Title: Gallus gallus MYO5A, Unconventional myosin-Va

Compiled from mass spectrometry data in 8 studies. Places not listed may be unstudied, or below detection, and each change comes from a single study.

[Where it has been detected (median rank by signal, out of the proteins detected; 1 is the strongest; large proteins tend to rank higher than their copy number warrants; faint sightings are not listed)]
• brain | rank 800 of 6300 (1 study)
• embryonic fibroblasts | rank 940 of 2300 (1 study)
• bursa of Fabricius (Gallus gallus with Reticuloendotheliosis virus) | rank 1700 of 5600 (1 study)
• chondrogenic micromass culture | rank 2300 of 5900 (1 study)
• liver | rank 2400 of 5300 (1 study)
• midbrain | rank 3000 of 5800 (1 study)
• DT40 cells | rank 3900 of 6100 (1 study)

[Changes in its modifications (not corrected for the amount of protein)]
• S601 phosphorylation (Q02440): chicken embryos (blastoderm) | 4 h incubation at 37.8 °C vs diapause | 1.4× higher (n=3)